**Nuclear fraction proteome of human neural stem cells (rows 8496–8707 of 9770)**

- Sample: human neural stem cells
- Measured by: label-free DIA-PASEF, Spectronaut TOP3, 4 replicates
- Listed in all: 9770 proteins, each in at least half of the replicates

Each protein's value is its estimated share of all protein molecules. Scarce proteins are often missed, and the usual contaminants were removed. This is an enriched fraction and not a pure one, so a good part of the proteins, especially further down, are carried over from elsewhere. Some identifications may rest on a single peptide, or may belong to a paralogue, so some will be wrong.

SUMO-specific isopeptidase USPL1 (USPL1): 5.8 ppm, seen in 3 of 4, annotated in: nucleus and cajal body; Growth/differentiation factor 11 (GDF11): 5.8 ppm, seen in 3 of 4, annotated in: secreted; DNA polymerase zeta catalytic subunit (REV3L): 5.8 ppm, annotated in: nucleus; Voltage-dependent L-type calcium channel subunit beta-3 (CACNB3): 5.8 ppm, annotated in: cytoplasm; E3 ubiquitin-protein ligase pellino homolog 2 (PELI2): 5.8 ppm; Coiled-coil domain-containing protein 126 (CCDC126): 5.8 ppm, annotated in: secreted; Putative monooxygenase p33MONOX (KIAA1191): 5.8 ppm, annotated in: cytoplasm; THAP domain-containing protein 1 (THAP1): 5.8 ppm, annotated in: nucleus and nucleoplasm.
Protein arginine N-methyltransferase 9 (PRMT9): 5.8 ppm, annotated in: cytoplasm; F-box/WD repeat-containing protein 9 (FBXW9): 5.8 ppm; tRNA N(3)-cytidine methyltransferase METTL2A (METTL2A): 5.8 ppm, annotated in: cytoplasm; Oxysterol-binding protein-related protein 2 (OSBPL2): 5.8 ppm, annotated in: cytoplasm and cytosol; Membrane-bound transcription factor site-2 protease (MBTPS2): 5.8 ppm, seen in 3 of 4, annotated in: membrane and cytoplasm; Tumor necrosis factor alpha-induced protein 2 (TNFAIP2): 5.8 ppm; H(+)/Cl(-) exchange transporter 4 (CLCN4): 5.8 ppm, annotated in: early endosome membrane and late endosome membrane; Ubiquitin-like protein ATG12 (ATG12): 5.8 ppm, annotated in: cytoplasm and preautophagosomal structure membrane.
Solute carrier family 25 member 35 (SLC25A35): 5.8 ppm, seen in 3 of 4, annotated in: mitochondrion; Protein C19orf12 (C19orf12): 5.8 ppm, seen in 3 of 4, annotated in: mitochondrion and endoplasmic reticulum; Mitogen-activated protein kinase 9 (MAPK9): 5.8 ppm, annotated in: cytoplasm and nucleus; Collagen alpha-1(XIV) chain (COL14A1): 5.8 ppm, annotated in: secreted and extracellular space; WD repeat-containing protein 53 (WDR53): 5.8 ppm; Zinc finger protein 780A (ZNF780A): 5.8 ppm, annotated in: nucleus; Sialidase-3 (NEU3): 5.8 ppm, annotated in: cell membrane and membrane; Cilia- and flagella-associated protein 418 (CFAP418): 5.8 ppm, annotated in: cytoplasm and photoreceptor inner segment.
Protein sel-1 homolog 3 (SEL1L3): 5.8 ppm, seen in 2 of 4, annotated in: membrane; Centrosomal protein CCDC61 (CCDC61): 5.8 ppm, annotated in: cytoplasm and cytoskeleton; Leishmanolysin-like peptidase (LMLN): 5.8 ppm, seen in 3 of 4, annotated in: cytoplasm and lipid droplet; Protein N-lysine methyltransferase METTL21A (METTL21A): 5.8 ppm, seen in 2 of 4, annotated in: cytoplasm; Zinc finger protein 300 (ZNF300): 5.7 ppm, annotated in: nucleus; SLIT-ROBO Rho GTPase-activating protein 1 (SRGAP1): 5.7 ppm; Alpha-1,6-mannosylglycoprotein 6-beta-N-acetylglucosaminyltransferase A (MGAT5): 5.7 ppm, annotated in: Golgi and secreted; Serine/threonine-protein kinase B-raf (BRAF): 5.7 ppm, annotated in: nucleus and cytoplasm.
Protrudin (ZFYVE27): 5.7 ppm, annotated in: recycling endosome membrane and endoplasmic reticulum; Low-density lipoprotein receptor-related protein 5 (LRP5): 5.7 ppm, annotated in: membrane and endoplasmic reticulum; Kelch repeat and BTB domain-containing protein 2 (KBTBD2): 5.7 ppm; DEP domain-containing protein 1A (DEPDC1): 5.7 ppm, annotated in: nucleus; Centrosomal protein of 162 kDa (CEP162): 5.7 ppm, annotated in: cytoplasm and cytoskeleton; Rho GTPase-activating protein 29 (ARHGAP29): 5.7 ppm, seen in 3 of 4; Leucine-rich repeat transmembrane neuronal protein 4 (LRRTM4): 5.7 ppm, seen in 3 of 4, annotated in: cell membrane and postsynaptic cell membrane; Phosphatidylinositol 4-phosphate 5-kinase type-1 gamma (PIP5K1C): 5.7 ppm, annotated in: cell membrane and endomembrane system.
Zinc finger CCHC domain-containing protein 2 (ZCCHC2): 5.7 ppm; Host cell factor 2 (HCFC2): 5.7 ppm, annotated in: cytoplasm and nucleus; Protein ABHD14A (ABHD14A): 5.7 ppm, seen in 3 of 4, annotated in: cytoplasm and membrane; ERBB receptor feedback inhibitor 1 (ERRFI1): 5.7 ppm, seen in 3 of 4, annotated in: cytoplasm and cell membrane; Zinc finger-containing ubiquitin peptidase 1 (ZUP1): 5.7 ppm, annotated in: cytoplasm and nucleus; PACRG-like protein (PACRGL): 5.7 ppm, seen in 3 of 4; Low-density lipoprotein receptor-related protein 12 (LRP12): 5.7 ppm, seen in 3 of 4, annotated in: membrane and coated pit; Nuclear receptor coactivator 1 (NCOA1): 5.7 ppm, annotated in: nucleus.
Structure-specific endonuclease subunit MUS81 (MUS81): 5.7 ppm, annotated in: nucleus and nucleolus; Testis development-related protein (TDRP): 5.7 ppm, seen in 3 of 4, annotated in: nucleus and cytoplasm; Short transient receptor potential channel 4-associated protein (TRPC4AP): 5.7 ppm, annotated in: cytoplasm and perinuclear region; Mitochondrial translation release factor in rescue (MTRFR): 5.7 ppm, seen in 3 of 4, annotated in: mitochondrion; Protocadherin-9 (PCDH9): 5.7 ppm, seen in 3 of 4, annotated in: cell membrane; Docking protein 1 (DOK1): 5.7 ppm, annotated in: cytoplasm and nucleus; Delta-aminolevulinic acid dehydratase (ALAD): 5.7 ppm, annotated in: cytoplasm and cytosol; Raftlin (RFTN1): 5.7 ppm, annotated in: cell membrane and cytoplasm.
Receptor-type tyrosine-protein phosphatase mu (PTPRM): 5.7 ppm, annotated in: cell membrane; BTB/POZ domain-containing protein KCTD17 (KCTD17): 5.7 ppm, annotated in: cytoplasm; Podocin (NPHS2): 5.7 ppm, annotated in: cell membrane and endoplasmic reticulum; 1-phosphatidylinositol 4,5-bisphosphate phosphodiesterase beta-1 (PLCB1): 5.6 ppm, annotated in: nucleus and cytoplasm; Junction-mediating and -regulatory protein (JMY): 5.6 ppm, annotated in: nucleus and cytoplasmic vesicle; Molybdopterin synthase catalytic subunit (MOCS2): 5.6 ppm, annotated in: cytoplasm and cytosol; Mitochondrial dynamics protein MID49 (MIEF2): 5.6 ppm, annotated in: mitochondrion; Protein inturned (INTU): 5.6 ppm, annotated in: cytoplasm and cell surface.
Sorting nexin-13 (SNX13): 5.6 ppm, annotated in: early endosome membrane; Delta-type opioid receptor (OPRD1): 5.6 ppm, seen in 3 of 4, annotated in: cell membrane; Epithelial cell adhesion molecule (EPCAM): 5.6 ppm, annotated in: lateral cell membrane and cell junction; Dual specificity protein phosphatase CDC14A (CDC14A): 5.6 ppm, annotated in: nucleus and cytoplasm; G patch domain-containing protein 2-like (GPATCH2L): 5.6 ppm; Paraneoplastic antigen-like protein 8B (PNMA8B): 5.6 ppm; Connector enhancer of kinase suppressor of ras 2 (CNKSR2): 5.6 ppm, annotated in: cytoplasm and membrane; NADPH-dependent diflavin oxidoreductase 1 (NDOR1): 5.6 ppm, seen in 3 of 4, annotated in: cytoplasm and perinuclear region.
Dickkopf-like protein 1 (DKKL1): 5.6 ppm, annotated in: secreted and cytoplasmic vesicle; Polymeric immunoglobulin receptor (PIGR): 5.6 ppm, annotated in: cell membrane and secreted; Transmembrane protein 161B (TMEM161B): 5.6 ppm, annotated in: cell membrane; 5'-AMP-activated protein kinase subunit gamma-2 (PRKAG2): 5.6 ppm; Transcription factor AP-2 gamma (TFAP2C): 5.6 ppm, seen in 3 of 4, annotated in: nucleus; Kinase non-catalytic C-lobe domain-containing protein 1 (KNDC1): 5.6 ppm, seen in 3 of 4, annotated in: cell projection and dendrite; Phosphatidylinositol 3,4,5-trisphosphate-dependent Rac exchanger 1 protein (PREX1): 5.6 ppm, annotated in: cytoplasm and cytosol; Ubiquinol-cytochrome c reductase complex assembly factor 4 (UQCC4): 5.6 ppm, annotated in: mitochondrion.
Ras-related protein Rab-9B (RAB9B): 5.6 ppm, annotated in: cell membrane and cytoplasmic vesicle; G-protein coupled receptor 161 (GPR161): 5.6 ppm, annotated in: cell projection and cilium membrane; Mitochondrial amidoxime reducing component 2 (MTARC2): 5.6 ppm, annotated in: mitochondrion and peroxisome; Neurobeachin-like protein 2 (NBEAL2): 5.6 ppm, seen in 3 of 4, annotated in: endoplasmic reticulum; SANT and BTB domain regulator of class switch recombination (SANBR): 5.6 ppm; TBC1 domain family member 12 (TBC1D12): 5.6 ppm, annotated in: endosome; Zinc finger protein 90 (ZNF90): 5.6 ppm, annotated in: nucleus; Ankyrin repeat domain-containing protein 13D (ANKRD13D): 5.6 ppm, annotated in: cell membrane and late endosome.
Thioredoxin domain-containing protein 16 (TXNDC16): 5.6 ppm, annotated in: secreted and endoplasmic reticulum; T-cell activation inhibitor, mitochondrial (TCAIM): 5.6 ppm, annotated in: mitochondrion; Hydroxyacyl-thioester dehydratase type 2, mitochondrial (HTD2): 5.6 ppm, annotated in: mitochondrion; Tastin (TROAP): 5.6 ppm, annotated in: cytoplasm; Gremlin-1 (GREM1): 5.6 ppm, seen in 2 of 4, annotated in: secreted; B-cell CLL/lymphoma 9-like protein (BCL9L): 5.5 ppm, seen in 3 of 4, annotated in: nucleus; Nuclear factor NF-kappa-B p100 subunit (NFKB2): 5.5 ppm, annotated in: nucleus and cytoplasm; Protein FAM171B (FAM171B): 5.5 ppm, annotated in: cytoplasmic granule and membrane.
Uncharacterized protein C14orf119 (C14orf119): 5.5 ppm, seen in 2 of 4, annotated in: mitochondrion; Polyphosphoinositide phosphatase (FIG4): 5.5 ppm, annotated in: endosome membrane; Semaphorin-6D (SEMA6D): 5.5 ppm, annotated in: cell membrane and cytoplasm; Protein NDRG1 (NDRG1): 5.5 ppm, annotated in: cytoplasm and cytosol; Uracil phosphoribosyltransferase homolog (UPRT): 5.5 ppm, annotated in: cytoplasm and nucleus; Muscleblind-like protein 2 (MBNL2): 5.5 ppm, annotated in: nucleus and cytoplasm; Sphingosine kinase 1 (SPHK1): 5.5 ppm, seen in 3 of 4, annotated in: cytoplasm and nucleus; Breast cancer anti-estrogen resistance protein 3 (BCAR3): 5.5 ppm, seen in 3 of 4, annotated in: cytoplasm and cell junction.
Hippocampus abundant transcript 1 protein (MFSD14A): 5.5 ppm, annotated in: membrane; GDP-fucose protein O-fucosyltransferase 3 (FUT10): 5.5 ppm, annotated in: endoplasmic reticulum and Golgi; Centrosomal protein of 72 kDa (CEP72): 5.5 ppm, annotated in: cytoplasm and cytoskeleton; Arfaptin-2 (ARFIP2): 5.5 ppm, annotated in: Golgi; Dystrophia myotonica WD repeat-containing protein (DMWD): 5.5 ppm, seen in 3 of 4, annotated in: cytoplasm and nucleus; Guanine nucleotide exchange protein SMCR8 (SMCR8): 5.5 ppm, annotated in: cytoplasm and nucleus; Glutamine--fructose-6-phosphate aminotransferase [isomerizing] 2 (GFPT2): 5.5 ppm; DALR anticodon-binding domain-containing protein 3 (DALRD3): 5.5 ppm.
Queuosine-tRNA galactosyltransferase (B3GNTL1): 5.5 ppm, annotated in: cytoplasm; Deoxyribonuclease-1-like 1 (DNASE1L1): 5.5 ppm, annotated in: endoplasmic reticulum; Protein S100-A14 (S100A14): 5.5 ppm, annotated in: cytoplasm; Gastrin/cholecystokinin type B receptor (CCKBR): 5.5 ppm, annotated in: cell membrane; DNA-binding protein inhibitor ID-1 (ID1): 5.5 ppm, seen in 3 of 4, annotated in: cytoplasm and nucleus; ATP-binding cassette sub-family C member 10 (ABCC10): 5.5 ppm, annotated in: cell membrane and basolateral cell membrane; Calcium/calmodulin-dependent protein kinase type 1 (CAMK1): 5.5 ppm, annotated in: cytoplasm and nucleus; Glycogenin-2 (GYG2): 5.5 ppm, annotated in: cytoplasm and nucleus.
E3 ubiquitin-protein ligase TRIM56 (TRIM56): 5.5 ppm, annotated in: cytoplasm; PH domain leucine-rich repeat-containing protein phosphatase 1 (PHLPP1): 5.4 ppm, annotated in: cytoplasm and membrane; Xylosyl- and glucuronyltransferase LARGE1 (LARGE1): 5.4 ppm, annotated in: Golgi; Endophilin-A3 (SH3GL3): 5.4 ppm, annotated in: cytoplasm and early endosome membrane; Actin filament-associated protein 1-like 2 (AFAP1L2): 5.4 ppm, annotated in: cytoplasm; Conserved oligomeric Golgi complex subunit 3 (COG3): 5.4 ppm, annotated in: Golgi; Zinc finger and SCAN domain-containing protein 30 (ZSCAN30): 5.4 ppm, annotated in: nucleus; Fasciculation and elongation protein zeta-1 (FEZ1): 5.4 ppm, annotated in: cytoplasm and cytoskeleton.
E3 ubiquitin-protein ligase RNF6 (RNF6): 5.4 ppm, annotated in: nucleus and cytoplasm; N-sulphoglucosamine sulphohydrolase (SGSH): 5.4 ppm, seen in 3 of 4, annotated in: lysosome; Serine/threonine-protein kinase SBK1 (SBK1): 5.4 ppm, annotated in: cytoplasm; Adenylyltransferase and sulfurtransferase MOCS3 (MOCS3): 5.4 ppm, annotated in: cytoplasm and cytosol; 5-aminolevulinate synthase, non-specific, mitochondrial (ALAS1): 5.4 ppm, annotated in: mitochondrion; Sodium-coupled neutral amino acid symporter 2 (SLC38A2): 5.4 ppm, annotated in: cell membrane; Protein kintoun (DNAAF2): 5.4 ppm, annotated in: cytoplasm and dynein axonemal particle; Fibulin-2 (FBLN2): 5.4 ppm, annotated in: secreted and extracellular space.
Cilia- and flagella-associated protein 410 (CFAP410): 5.4 ppm, annotated in: mitochondrion and cytoplasm; F-box/LRR-repeat protein 3 (FBXL3): 5.4 ppm, annotated in: nucleus and cytoplasm; WD repeat and FYVE domain-containing protein 2 (WDFY2): 5.4 ppm, annotated in: endosome and early endosome; Importin-13 (IPO13): 5.4 ppm, seen in 3 of 4, annotated in: cytoplasm and nucleus; Transmembrane protein 200A (TMEM200A): 5.4 ppm, annotated in: membrane; Microtubule cross-linking factor 1 (MTCL1): 5.4 ppm, annotated in: lateral cell membrane and apical cell membrane; Uncharacterized protein C14orf93 (C14orf93): 5.4 ppm, annotated in: secreted; Transcription factor SOX-4 (SOX4): 5.4 ppm, annotated in: nucleus.
Tetratricopeptide repeat protein 39C (TTC39C): 5.4 ppm; Galactose-1-phosphate uridylyltransferase (GALT): 5.3 ppm; Gametogenetin-binding protein 2 (GGNBP2): 5.3 ppm, annotated in: cytoplasmic vesicle; BTB/POZ domain-containing protein 9 (BTBD9): 5.3 ppm; Histone H4 transcription factor (HINFP): 5.3 ppm, annotated in: nucleus; CKLF-like MARVEL transmembrane domain-containing protein 8 (CMTM8): 5.3 ppm, annotated in: membrane and cytoplasm; Epimerase family protein SDR39U1 (SDR39U1): 5.3 ppm; Hyaluronidase-2 (HYAL2): 5.3 ppm, annotated in: cell membrane.
DNA transposase THAP9 (THAP9): 5.3 ppm; Inhibitor of nuclear factor kappa-B kinase subunit alpha (CHUK): 5.3 ppm, annotated in: cytoplasm and nucleus; A disintegrin and metalloproteinase with thrombospondin motifs 1 (ADAMTS1): 5.3 ppm, annotated in: secreted and extracellular space; 1-phosphatidylinositol 3-phosphate 5-kinase (PIKFYVE): 5.3 ppm, annotated in: endosome membrane and early endosome membrane; Serologically defined colon cancer antigen 8 (SDCCAG8): 5.3 ppm, annotated in: cytoplasm and cytoskeleton; TBC1 domain family member 1 (TBC1D1): 5.3 ppm, annotated in: nucleus; Zinc finger and SCAN domain-containing protein 31 (ZSCAN31): 5.3 ppm, annotated in: nucleus; JmjC domain-containing protein 8 (JMJD8): 5.3 ppm, seen in 2 of 4, annotated in: endoplasmic reticulum and cytoplasm.
Hyaluronan and proteoglycan link protein 3 (HAPLN3): 5.3 ppm, annotated in: secreted and extracellular space; E3 ubiquitin-protein ligase DTX1 (DTX1): 5.3 ppm, seen in 2 of 4, annotated in: cytoplasm and nucleus; Inhibitor of Bruton tyrosine kinase (IBTK): 5.3 ppm, annotated in: cytoplasm and membrane; Fanconi anemia group G protein (FANCG): 5.3 ppm, annotated in: nucleus and cytoplasm; Mitochondrial enolase superfamily member 1 (ENOSF1): 5.3 ppm, seen in 3 of 4, annotated in: mitochondrion; Tsukushi (TSKU): 5.3 ppm, annotated in: secreted; SH3 and multiple ankyrin repeat domains protein 3 (SHANK3): 5.3 ppm, annotated in: cytoplasm and postsynaptic density; E3 ubiquitin-protein ligase XIAP (XIAP): 5.3 ppm, annotated in: cytoplasm and nucleus.
2-(3-amino-3-carboxypropyl)histidine synthase subunit 1 (DPH1): 5.3 ppm, annotated in: nucleus and cytoplasm; Ligand of Numb protein X 2 (LNX2): 5.3 ppm; NAC-alpha domain-containing protein 1 (NACAD): 5.3 ppm, annotated in: cytoplasm and nucleus; Transmembrane protein 183A (TMEM183A): 5.3 ppm, seen in 3 of 4, annotated in: membrane; Integrin alpha-9 (ITGA9): 5.3 ppm, annotated in: membrane; Pituitary adenylate cyclase-activating polypeptide type I receptor (ADCYAP1R1): 5.3 ppm, seen in 2 of 4, annotated in: cell membrane; ADP-ribosylation factor-like protein 6 (ARL6): 5.3 ppm, seen in 3 of 4, annotated in: cell projection and cilium membrane; Interleukin-6 receptor subunit beta (IL6ST): 5.3 ppm, annotated in: cell membrane and secreted.
Sodium-dependent neutral amino acid transporter B(0)AT2 (SLC6A15): 5.3 ppm, seen in 2 of 4, annotated in: membrane; DnaJ homolog subfamily C member 25 (DNAJC25): 5.2 ppm, annotated in: membrane; NF-kappa-B inhibitor beta (NFKBIB): 5.2 ppm, seen in 3 of 4, annotated in: cytoplasm and nucleus; Estrogen-related receptor gamma (ESRRG): 5.2 ppm, annotated in: nucleus; Microtubule-associated serine/threonine-protein kinase 2 (MAST2): 5.2 ppm, annotated in: cytoplasm and cytoskeleton; Beta-1,3-galactosyltransferase 1 (B3GALT1): 5.2 ppm, annotated in: Golgi; Tubulin--tyrosine ligase (TTL): 5.2 ppm, seen in 3 of 4; Lipoprotein lipase (LPL): 5.2 ppm, annotated in: cell membrane and secreted.
N-acetylglucosamine-1-phosphotransferase subunit gamma (GNPTG): 5.2 ppm, seen in 3 of 4, annotated in: secreted and Golgi; EKC/KEOPS complex subunit TPRKB (TPRKB): 5.2 ppm, annotated in: cytoplasm and cytosol; Insulin receptor substrate 1 (IRS1): 5.2 ppm, seen in 3 of 4, annotated in: cytoplasm and nucleus; Insulin receptor substrate 2 (IRS2): 5.2 ppm, annotated in: cytoplasm and cytosol; Dual specificity mitogen-activated protein kinase kinase 5 (MAP2K5): 5.2 ppm, seen in 3 of 4; Inactive phospholipase C-like protein 2 (PLCL2): 5.2 ppm, annotated in: cytoplasm; Sorting nexin-25 (SNX25): 5.2 ppm, seen in 3 of 4, annotated in: endosome membrane; Dual serine/threonine and tyrosine protein kinase (DSTYK): 5.2 ppm, seen in 3 of 4, annotated in: cytoplasm and cell membrane.
Kelch repeat and BTB domain-containing protein 4 (KBTBD4): 5.2 ppm; Phosphatidate phosphatase LPIN2 (LPIN2): 5.2 ppm, annotated in: nucleus and cytoplasm; Beta-1,4-galactosyltransferase 5 (B4GALT5): 5.2 ppm, annotated in: Golgi; NADH dehydrogenase [ubiquinone] 1 beta subcomplex subunit 2, mitochondrial (NDUFB2): 5.2 ppm, seen in 3 of 4, annotated in: mitochondrion; Endothelial protein C receptor (PROCR): 5.2 ppm, annotated in: membrane; Rho guanine nucleotide exchange factor 10-like protein (ARHGEF10L): 5.2 ppm, annotated in: cytoplasm; Divergent protein kinase domain 1C (DIPK1C): 5.2 ppm, seen in 3 of 4, annotated in: endoplasmic reticulum; Inositol 1,4,5-trisphosphate receptor-interacting protein (ITPRIP): 5.2 ppm, annotated in: cell membrane and nucleus.
F-box only protein 17 (FBXO17): 5.2 ppm; Zinc finger and SCAN domain-containing protein 9 (ZSCAN9): 5.2 ppm, annotated in: nucleus; Cyclin-dependent kinases regulatory subunit 2 (CKS2): 5.2 ppm; Caytaxin (ATCAY): 5.2 ppm, seen in 2 of 4, annotated in: cell projection and axon; ATP-dependent DNA helicase PIF1 (PIF1): 5.1 ppm, seen in 3 of 4, annotated in: nucleus and mitochondrion; Kynurenine--oxoglutarate transaminase 1 (KYAT1): 5.1 ppm, annotated in: cytoplasm and cytosol; Kelch-like protein 11 (KLHL11): 5.1 ppm, seen in 2 of 4; Dickkopf-related protein 3 (DKK3): 5.1 ppm, annotated in: secreted.
Annexin A4 (ANXA4): 5.1 ppm, annotated in: zymogen granule membrane; Epsilon-sarcoglycan (SGCE): 5.1 ppm, annotated in: cell membrane and sarcolemma; Mitochondrial calcium uniporter regulator 1 (MCUR1): 5.1 ppm, annotated in: mitochondrion; Zinc finger and BTB domain-containing protein 7A (ZBTB7A): 5.1 ppm, annotated in: nucleus.